## Metabolites in the hippocampus of postnatal day 15 control mice (positive ion mode)

Hippocampi came from 15-day-old control mice in a microglia-specific MCT4 knockout line, in which Cx3cr1-CreERT2 deletes the floxed lactate transporter gene after tamoxifen. The whole litter was injected with tamoxifen at postnatal days 6 and 8, but controls kept MCT4. Perfused, frozen tissue was extracted in cold methanol, acetonitrile and water, then profiled by untargeted LC-MS in positive ion mode.

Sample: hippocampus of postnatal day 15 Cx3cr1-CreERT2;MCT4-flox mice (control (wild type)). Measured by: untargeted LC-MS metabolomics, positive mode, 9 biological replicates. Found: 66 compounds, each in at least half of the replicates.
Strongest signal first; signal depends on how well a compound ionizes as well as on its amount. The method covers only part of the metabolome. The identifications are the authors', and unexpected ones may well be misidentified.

Glutamic acid
5-Oxoproline
Glutamine
Glutathione
Hypoxanthine
Nicotinamide
Proline
Alanine
Valine
Aspartic acid
Acetylcholine
Lysine
Tyrosine
Threonine
Serine
Creatinine
Histidine
Tryptophan
Methionine
Leucine
Inosine
Arginine
IMP
Glycine
Picolinic acid
Phenylalanine
Cytidine
Guanidoacetic acid
Cytosine
Citrulline
Adenosine
Putrescine
Phosphoserine
GMP
Guanosine
CAR 4:0;OH
Asparagine
Uracil
Cysteinylglycine
CMP
Allantoic acid
Hypotaurine
Spermine
Cystathionine
Ornithine
5,6-Dihydrouracil
gamma-Glutamyl-gamma-aminobutyric acid
CAR 5:0;OH
gamma-Glutamylglutamine
S-Adenosylmethionine
5,10-Methenyltetrahydrofolic acid
S-Adenosylhomocysteine
2-Oxoarginine
ADP-ribose
Cysteic acid
Indole
Sphingosine
gamma-Glutamylcysteine
Glutathione disulfide
CAR 6:0
Indole-3-acetaldehyde
Thymine
gamma-Glutamylputrescine
Serotonin
Dopamine
CAR 16:1

Glutamate, the main excitatory transmitter, ranks first, followed by 5-oxoproline, dimethylglycine and glutamine (glutamate's glial precursor), with glutathione next. 5-Oxoproline is a glutathione breakdown product. Acetylcholine, serotonin and dopamine are also detected, as are short-chain acylcarnitines such as hydroxybutyrylcarnitine (CAR 4:0;OH).